Prefoldin subunit 5 (PFDN5), Equus caballus

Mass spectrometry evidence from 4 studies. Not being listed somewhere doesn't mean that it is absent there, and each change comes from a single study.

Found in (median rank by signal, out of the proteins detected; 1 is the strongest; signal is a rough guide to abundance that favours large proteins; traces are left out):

• right atrium	rank 1100 of 3900 (2 studies, 1100 to 1200)
• left atrium	rank 1200 of 3800 (2 studies, 1100 to 1200)
• left ventricle	rank 1200 of 3600 (2 studies, 990 to 1300)
• right ventricle	rank 1300 of 4600 (1 study)
• superficial digital flexor tendon	rank 1800 of 4600 (1 study)
• myofibroblasts	rank 1800 of 3200 (1 study)
• deep digital flexor tendon	rank 2100 of 3900 (1 study)
• common digital extensor tendon	rank 2400 of 3800 (1 study)

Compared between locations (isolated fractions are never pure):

• superficial digital flexor tendon vs common digital extensor tendon [Equus caballus]: 1.6× higher (n=19)